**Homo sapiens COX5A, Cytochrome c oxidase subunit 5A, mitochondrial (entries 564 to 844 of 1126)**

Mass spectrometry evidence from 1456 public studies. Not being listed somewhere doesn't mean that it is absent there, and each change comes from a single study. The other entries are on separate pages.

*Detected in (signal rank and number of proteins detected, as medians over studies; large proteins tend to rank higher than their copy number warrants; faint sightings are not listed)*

• differentiated neurons  rank 850 of 3200 (1 study)
• 2102Ep cells  rank 840 of 3200 (1 study)
• CFPAC-1 cells  rank 700 of 2200 (2 studies, 600 to 800)
• GP2d cells  rank 1200 of 6200 (1 study)
• spinal cord  rank 430 of 820 (1 study)
• patient-derived tumoroids  rank 1200 of 6600 (1 study)
• semen  rank 540 of 1300 (2 studies, 470 to 600)
• saliva  rank 520 of 1200 (1 study)
• low-density neutrophils  rank 870 of 3200 (1 study)
• pancreatic tumor epithelium  rank 860 of 3200 (1 study)
• NCI-H292 cells  rank 690 of 2000 (1 study)
• alveoli  rank 570 of 1400 (1 study)
• BLM cells  rank 1300 of 7700 (1 study)
• HPB-ALL cells  rank 870 of 3200 (1 study)
• mitral valve  rank 660 of 1900 (2 studies, 530 to 800)
• MDA-MB-468 cells  rank 1200 of 5600 (5 studies, 490 to 2900)
• Capan-2 cells  rank 760 of 2400 (3 studies, 450 to 830)
• LN-18 cells  rank 730 of 2300 (1 study)
• neuroblastoma cells  rank 800 of 2700 (2 studies, 440 to 1200)
• myotubes  rank 740 of 2300 (2 studies, 460 to 1000)
• placenta  rank 610 of 1500 (2 studies, 350 to 860)
• vestibular schwannoma  rank 360 of 530 (1 study)
• breast  rank 1000 of 4200 (4 studies, 450 to 1700)
• dental pulp  rank 460 of 870 (1 study)
• CaOV3 cells  rank 1100 of 5000 (1 study)
• SK-MEL-28 cells  rank 1300 of 7000 (2 studies, 540 to 2100)
• bronchial epithelial cells (Homo sapiens with Severe acute respiratory syndrome-related coronavirus)  rank 1200 of 5400 (1 study)
• nasal epithelium ALI culture (Homo sapiens with Severe acute respiratory syndrome coronavirus 2)  rank 1000 of 4300 (1 study)
• SK-OV-3 cells  rank 920 of 3400 (6 studies, 65 to 3300)
• lymphoblastoid cells  rank 950 of 3600 (2 studies, 760 to 1100)
• LNCaP AI cells  rank 1300 of 6700 (1 study)
• VCaP cells  rank 1300 of 6300 (2 studies, 930 to 1600)
• DU145 cells  rank 1300 of 6200 (2 studies, 590 to 1900)
• MDA-MB-231 cells  rank 1100 of 4600 (34 studies, middle half 840 to 1500)
• HK-2 cells (Homo sapiens with Severe acute respiratory syndrome coronavirus 2)  rank 1100 of 4300 (1 study)
• endometrium  rank 1000 of 4000 (1 study)
• LM3 cells  rank 1200 of 5300 (1 study)
• luminal progenitor cells  rank 1200 of 5800 (1 study)
• skeletal muscle myotubes  rank 970 of 3600 (1 study)
• SCaBER cells  rank 1200 of 5400 (1 study)
• blood platelets  rank 830 of 2600 (4 studies, 580 to 2000)
• AC16 cells (Homo sapiens with Severe acute respiratory syndrome coronavirus 2)  rank 1100 of 4400 (1 study)
• SNU-C5 cells (Homo sapiens with Escherichia coli)  rank 1600 of 9100 (1 study)
• telencephalic organoids  rank 1300 of 5900 (1 study)
• foreskin fibroblasts  rank 900 of 3000 (3 studies, 720 to 4900)
• PL45 cells  rank 820 of 2500 (1 study)
• Burkitt lymphoma tumor  rank 1200 of 4900 (1 study)
• embryonic stem cells  rank 1400 of 7100 (6 studies, 150 to 3700)
• olfactory bulb  rank 920 of 3000 (2 studies, 440 to 1400)
• adipose tissue mast cells  rank 920 of 3000 (1 study)
• bronchial epithelial cells (Homo sapiens with Severe acute respiratory syndrome coronavirus 2)  rank 1200 of 5400 (1 study)
• microglia  rank 1400 of 7200 (1 study)
• subplate  rank 490 of 830 (1 study)
• neutrophils  rank 910 of 2900 (5 studies, 420 to 1500)
• blood neutrophils  rank 1100 of 4000 (7 studies, 400 to 3300)
• HT-1080 cells  rank 1200 of 5000 (5 studies, 630 to 2200)
• SNU-C5 cells  rank 1500 of 8000 (1 study)
• nasal epithelium ALI culture  rank 1100 of 4300 (1 study)
• cardiac fibroblasts  rank 1100 of 3900 (1 study)
• melanoma  rank 1500 of 7300 (3 studies, 530 to 3100)
• macrophages  rank 1000 of 3600 (2 studies, 330 to 1800)
• myoblasts (Homo sapiens with Zika virus)  rank 1000 of 3300 (1 study)
• H1688 cells  rank 820 of 2200 (1 study)
• T24 cells  rank 1200 of 4400 (4 studies, 960 to 1200)
• GAMG cells  rank 1500 of 7000 (2 studies, 840 to 2100)
• NLF cells  rank 1100 of 3600 (1 study)
• dentate gyrus  rank 1200 of 4900 (1 study)
• PSN1 cells  rank 1700 of 8900 (1 study)
• SK-N-SH cells (Homo sapiens with Severe acute respiratory syndrome coronavirus 2)  rank 1200 of 4600 (1 study)
• glomerulus  rank 770 of 1800 (4 studies, 390 to 1200)
• gastric tumor tissue  rank 690 of 1500 (1 study)
• NALM-6 cells  rank 1600 of 8100 (1 study)
• SaOS-2 cells  rank 1500 of 7000 (1 study)
• trigeminal ganglion  rank 870 of 2300 (1 study)
• neural stem cell spheroids  rank 940 of 2600 (1 study)
• striatum  rank 530 of 840 (1 study)
• ventricular zone  rank 930 of 2600 (1 study)
• dental pulp stem cells  rank 1200 of 4400 (1 study)
• 143B cells  rank 1200 of 4500 (1 study)
• colon organoids  rank 1100 of 3300 (3 studies, 190 to 1500)
• HBEC3-KT cells  rank 1300 of 4600 (1 study)
• cerebellar white matter  rank 560 of 890 (1 study)
• mesenchymal stem cells  rank 1300 of 4800 (4 studies, 770 to 2900)
• GSC456 glioblastoma stem cells  rank 1600 of 7000 (1 study)
• aortic endothelial cells  rank 1500 of 6100 (2 studies, 700 to 2300)
• OSU-CLL cells  rank 550 of 840 (1 study)
• glioma stem cells  rank 1600 of 7000 (3 studies, 1200 to 1900)
• T-REx-293 cells  rank 1800 of 8900 (1 study)
• RPTEC/TERT1 cells  rank 1100 of 3300 (2 studies)
• WaGa cells (Homo sapiens with Merkel cell polyomavirus)  rank 1200 of 4200 (1 study)
• NCM460 cells  rank 700 of 1300 (1 study)
• LGG275 astrocytoma cells  rank 1400 of 5300 (1 study)
• TEX cells  rank 1600 of 6800 (1 study)
• WPMY-1 cells  rank 1100 of 3100 (1 study)
• Huh7 cells (Homo sapiens with MERS coronavirus)  rank 1600 of 6900 (1 study)
• NCI-H1975 cells  rank 1400 of 5500 (2 studies, 1200 to 1600)
• ARPE-19 cells  rank 1600 of 6600 (2 studies, 1100 to 2000)
• cervical squamous cell carcinoma cells  rank 1600 of 6300 (1 study)
• Kasumi-1 cells  rank 1300 of 4500 (3 studies, 640 to 2500)
• dermis  rank 830 of 1800 (2 studies, 340 to 1300)
• colorectal cancer organoids  rank 1300 of 4600 (4 studies, 580 to 1700)
• glioblastoma stem cells  rank 1100 of 2900 (2 studies, 900 to 1200)
• femoral artery  rank 1200 of 3600 (1 study)
• SK-HEP-1 cells  rank 1200 of 3600 (1 study)
• 1BR3-hTERT cells  rank 1700 of 7400 (1 study)
• adipocytes  rank 1200 of 3700 (2 studies, 1100 to 1300)
• 1321N1 cells  rank 2100 of 11000 (1 study)
• HPAC cells  rank 980 of 2400 (3 studies, 790 to 1500)
• intermediate monocytes  rank 1300 of 4100 (1 study)
• EGI-1 cells  rank 1500 of 5800 (1 study)
• intracellular in epithelial cells (Pseudomonas aeruginosa with Homo sapiens)  rank 1300 of 4200 (1 study)
• mature monocyte-derived dendritic cells (Homo sapiens with human herpesvirus 1)  rank 1200 of 3800 (1 study)
• HFFF2 cells (Homo sapiens with Human betaherpesvirus 5)  rank 1700 of 6800 (1 study)
• dermal microvascular endothelial cells  rank 1600 of 6700 (2 studies, 560 to 2700)
• SW620 cells  rank 1200 of 3500 (5 studies, 740 to 2000)
• fibroblasts (Homo sapiens with Human betaherpesvirus 5)  rank 1700 of 6900 (1 study)
• SiHa cells  rank 780 of 1400 (1 study)
• KBM-7 cells  rank 1800 of 7500 (1 study)
• cultured adipocytes  rank 1600 of 6000 (1 study)
• coronary artery endothelial cells  rank 1300 of 3900 (4 studies, 920 to 1500)
• hTERT RPE-1 cells  rank 1700 of 7100 (3 studies, 1200 to 1900)
• ABC-1 cells  rank 1200 of 3300 (1 study)
• H1792 cells  rank 1100 of 2900 (1 study)
• iPSC-derived retinal pigment epithelium  rank 1800 of 7600 (1 study)
• infrarenal aorta  rank 1000 of 2300 (1 study)
• myoblasts  rank 1100 of 2700 (2 studies, 1000 to 1100)
• tumor  rank 1700 of 6200 (1 study)
• iPSC-derived microglia  rank 1500 of 4800 (4 studies, 200 to 3200)
• TT cells  rank 1900 of 8100 (1 study)
• liver microtissues  rank 780 of 1300 (1 study)
• UMRC-2 cells  rank 1100 of 2400 (1 study)
• MEG-01 cells  rank 1800 of 7300 (2 studies, 470 to 3200)
• Huh1 cells  rank 1600 of 5900 (2 studies, 1600 to 1700)
• epithelial cells  rank 1200 of 2900 (1 study)
• SNU-423 cells  rank 1800 of 6600 (1 study)
• neuroepithelial stem cells  rank 1200 of 3200 (1 study)
• meibomian gland carcinoma cells  rank 1300 of 3800 (1 study)
• stratum corneum  rank 1300 of 3500 (1 study)
• MFM223 and MDA-MB-231 cells  rank 1900 of 6900 (1 study)
• B cells  rank 1200 of 2900 (3 studies, 750 to 2900)
• KYSE-270 cells  rank 2100 of 8300 (1 study)
• THP-1 macrophages (Homo sapiens with Vaccinia virus)  rank 1900 of 7200 (1 study)
• T2 cells  rank 1600 of 4700 (1 study)
• metastatic pancreatic ductal adenocarcinoma tumor  rank 1900 of 7000 (1 study)
• trophectoderm stem cells  rank 1200 of 3000 (1 study)
• appendix  rank 1000 of 2000 (1 study)
• K029A cells  rank 1800 of 6300 (1 study)
• iPSC-derived astrocytes  rank 1900 of 6800 (4 studies, 700 to 3700)
• chorionic villi  rank 910 of 1500 (1 study)
• mural thrombus  rank 970 of 1700 (1 study)
• PANC-1 and stellate cell co-culture  rank 1100 of 2200 (1 study)
• A673 cells  rank 1900 of 6300 (1 study)
• SU.86.86 cells  rank 2100 of 7900 (1 study)
• mammary xenograft tumor (Homo sapiens with Mus musculus)  rank 2100 of 8100 (1 study)
• intrahepatic cholangiocarcinoma cell lines  rank 1200 of 2700 (1 study)
• pancreatic cancer cells  rank 2000 of 7000 (2 studies, 480 to 3500)
• iPSC-derived neural cells  rank 2200 of 8300 (1 study)
• HFE145 cells  rank 1200 of 2400 (1 study)
• MCF7 and T47D cells  rank 2100 of 7400 (1 study)
• seminal vesicle  rank 1000 of 1800 (1 study)
• myospheres  rank 1200 of 2500 (1 study)
• dorsolateral prefrontal cortex  rank 1300 of 2800 (1 study)
• retinal pigment epithelium  rank 2100 of 7100 (1 study)
• HFFF-TERT fibroblasts (Homo sapiens with Human betaherpesvirus 5)  rank 2100 of 7000 (2 studies, 1800 to 2300)
• hESC-derived organoids  rank 2100 of 7200 (1 study)
• JJN-3 cells  rank 2300 of 8400 (1 study)
• A549-hACE2 cells  rank 2100 of 6700 (1 study)
• sonicate fluid  rank 1300 of 2700 (1 study)
• kidney tubular epithelial cells  rank 2400 of 9200 (1 study)
• CHLA-266 cells  rank 1300 of 2700 (1 study)
• carotid artery  rank 1200 of 2200 (1 study)
• VM-Cub-1 cells  rank 1200 of 2400 (1 study)
• carotid atherosclerotic plaque  rank 1400 of 3000 (2 studies, 990 to 1800)
• urothelial tumor cells  rank 1600 of 3700 (1 study)
• iris  rank 1300 of 2800 (1 study)
• uterine fluid  rank 1300 of 2400 (1 study)
• podocytes  rank 1300 of 2400 (1 study)
• OCI-Ly1 cells  rank 2300 of 7900 (1 study)
• ERα-CALUX cells  rank 1800 of 4700 (1 study)
• OKF6/TERT1 cells  rank 1700 of 4100 (1 study)
• testis  rank 2000 of 5700 (1 study)
• lung microvascular endothelial cells  rank 1800 of 4600 (1 study)
• endothelial cells  rank 1400 of 2700 (2 studies, 360 to 2400)
• cytotrophoblast progenitor cells  rank 1400 of 2900 (1 study)
• SW480 and SW620 cells  rank 1600 of 3700 (1 study)
• HFFF2 cells  rank 2200 of 6700 (1 study)
• UM-UC-3 cells  rank 1700 of 4100 (2 studies, 1400 to 2100)
• HFFF-TERT fibroblasts  rank 2200 of 6900 (2 studies, 1400 to 3100)
• PC-3 and PC-3M cells  rank 1400 of 2600 (1 study)
• oral squamous cell carcinoma tissue  rank 1100 of 1700 (1 study)
• EA.hy926 cells  rank 2400 of 7900 (2 studies, 400 to 4500)
• iPSC-derived cortical neurons  rank 2000 of 5500 (2 studies, 890 to 3200)
• SQ20B cells  rank 1600 of 3200 (1 study)
• A549 cells (Homo sapiens with Simian adenovirus Y25 with Severe acute respiratory syndrome coronavirus 2)  rank 2200 of 6400 (1 study)
• HFFF-TERT fibroblasts (Homo sapiens with Vaccinia virus)  rank 2300 of 6900 (2 studies, 1500 to 3100)
• A549-hACE2 cells (Homo sapiens with Severe acute respiratory syndrome coronavirus 2)  rank 2300 of 6700 (1 study)
• NCI-H838 cells  rank 1600 of 3100 (1 study)
• stem cell-derived cardiomyocyte aggregates  rank 1800 of 4000 (1 study)
• cartilage chondrocytes  rank 1600 of 3100 (1 study)
• Ishikawa cells  rank 2100 of 5400 (2 studies, 640 to 3500)
• amnion  rank 1300 of 2100 (1 study)
• internal thoracic artery endothelial cells  rank 1600 of 3000 (1 study)
• SGBS preadipocytes  rank 1500 of 2600 (1 study)
• MUTZ-3 cells  rank 1900 of 4200 (1 study)
• BJ fibroblasts  rank 1500 of 2500 (1 study)
• cultured breast cell line  rank 2400 of 6900 (1 study)
• UPMD2 cells  rank 1600 of 3200 (1 study)
• metastatic tumor  rank 1300 of 2100 (1 study)
• RT-112 cells  rank 1500 of 2600 (2 studies)
• RERF-LC-KJ cells  rank 1700 of 3300 (1 study)
• OVCAR-8 cells  rank 2400 of 6300 (2 studies, 790 to 3900)
• decidua  rank 1300 of 1900 (1 study)
• tumor pericytes  rank 2200 of 5600 (1 study)
• 1411H cells  rank 1400 of 2100 (1 study)
• HFF cells infected with parasites (Toxoplasma gondii with Homo sapiens)  rank 1900 of 4000 (1 study)
• iPSC-derived neuronal cells  rank 2700 of 7600 (1 study)
• exocrine pancreas parenchyma  rank 1500 of 2500 (1 study)
• urothelial tumoroids  rank 1900 of 3800 (1 study)
• JSQ-3 cells  rank 1700 of 3300 (1 study)
• HFFF-TERT fibroblasts (Homo sapiens with human cytomegalovirus)  rank 2300 of 5800 (1 study)
• NCI-H929 cells  rank 2900 of 8500 (1 study)
• 92-1 cells  rank 1700 of 2900 (1 study)
• pancreatic stellate cells  rank 2000 of 4200 (1 study)
• ovarian clear cell carcinoma cells  rank 2500 of 6100 (1 study)
• LS174T cells  rank 2200 of 4700 (2 studies, 430 to 4000)
• iPSC-derived neurons  rank 2700 of 6900 (5 studies, 340 to 4500)
• OECM-1 cells  rank 2700 of 6700 (1 study)
• bone marrow stromal stem cells  rank 2000 of 3700 (1 study)
• LN-229 cells  rank 1800 of 2900 (1 study)
• D283 Med cells  rank 3300 of 9600 (1 study)
• TIG-3 cells  rank 2800 of 6700 (1 study)
• HaCaT cells (Homo sapiens with Human alphaherpesvirus 1)  rank 2600 of 5800 (1 study)
• SCC61 cells  rank 2100 of 3300 (1 study)
• placenta barrier model  rank 3100 of 7000 (1 study)
• 451Lu cells  rank 2300 of 4000 (1 study)
• HMEC-1 cells  rank 2200 of 3300 (1 study)
• MEL202 R625G-DEG cells  rank 3300 of 7900 (1 study)
• COR-L24 cells  rank 3500 of 8500 (1 study)
• iPSC-derived cardioids  rank 2600 of 4600 (1 study)
• MRC-5 cells  rank 2600 of 4700 (2 studies, 2200 to 3100)
• MRC-5 cells (Homo sapiens with Simian adenovirus Y25 with Severe acute respiratory syndrome coronavirus 2)  rank 3000 of 5900 (1 study)
• BT-549 cells  rank 3300 of 7000 (3 studies, 660 to 3700)
• anterior lens capsule  rank 2900 of 5500 (1 study)
• UPMM3 cells  rank 2200 of 3200 (1 study)
• dermal lymphatic endothelial cells  rank 2700 of 4600 (1 study)
• osteoblasts  rank 3400 of 7100 (1 study)
• articular chondrocytes  rank 3500 of 7200 (1 study)
• osteosarcoma cells  rank 3500 of 7100 (1 study)
• giant cell tumor of bone cells  rank 3700 of 7000 (1 study)
• pleura  rank 3400 of 5500 (1 study)
• thoracic aorta  rank 4000 of 6800 (1 study)
• MDA-MB-231-LM2 cells  rank 3700 of 5600 (1 study)
• choroid plexus organoids  rank 3900 of 6300 (1 study)
• NCI-H1568 cells  rank 4300 of 7200 (1 study)
• prostate cancer organoids  rank 4300 of 7100 (1 study)
• renal proximal tubular epithelial cells  rank 4400 of 7500 (1 study)
• renal proximal tubular epithelial cells (Homo sapiens with BK polyomavirus)  rank 4500 of 7500 (1 study)
• urothelial cells  rank 4600 of 7500 (1 study)
• urothelial cells (Homo sapiens with BK polyomavirus)  rank 4700 of 7500 (1 study)
• embryoid bodies  rank 4600 of 7200 (1 study)

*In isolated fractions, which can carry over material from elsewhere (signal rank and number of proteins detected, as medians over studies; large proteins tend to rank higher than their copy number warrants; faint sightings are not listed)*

• Jurkat cells, SMA-resistant membranes  rank 5 of 1500 (1 study)
• K562 cells, mitochondria  rank 25 of 3100 (1 study)
• HAP1 cells, mitochondria  rank 32 of 2700 (1 study)
• K562 cells, mitochondria insoluble fraction  rank 32 of 2700 (1 study)
• SH-SY5Y cells, cell surface  rank 31 of 2300 (1 study)
• HL-60 cells, SMA-resistant membranes  rank 26 of 1400 (1 study)
• NCI-H358 tumoroids, extracellular matrix extract  rank 36 of 2500 (1 study)
• K562 cells, SMA-resistant membranes  rank 23 of 710 (1 study)
• KG-1a cells, SMA-resistant membranes  rank 45 of 2700 (1 study)
• NALM-6 cells, SMA-resistant membranes  rank 23 of 580 (1 study)
• hippocampus, RIPA buffer extract  rank 63 of 4200 (1 study)
• HEK293T cells, mitochondria  rank 54 of 2800 (3 studies, 31 to 150)
• retina, RIPA buffer extract  rank 75 of 4600 (1 study)
• SK-N-AS cells, plasma membrane  rank 78 of 4400 (1 study)
• K562 cells, mitochondria soluble fraction  rank 56 of 2200 (1 study)
• A549 cells, nucleus  rank 48 of 1500 (1 study)
• SK-N-BE(2)-C cells, plasma membrane  rank 88 of 4900 (1 study)
• HEK293 cells, mitochondria  rank 90 of 2900 (7 studies, 24 to 140)
• skeletal muscle, mitochondria-enriched fraction  rank 56 of 1100 (1 study)
• HCT116 cells, mitochondria  rank 85 of 1900 (2 studies, 15 to 160)
• RPMI 8226 cells, cell surface  rank 110 of 2900 (2 studies, 91 to 130)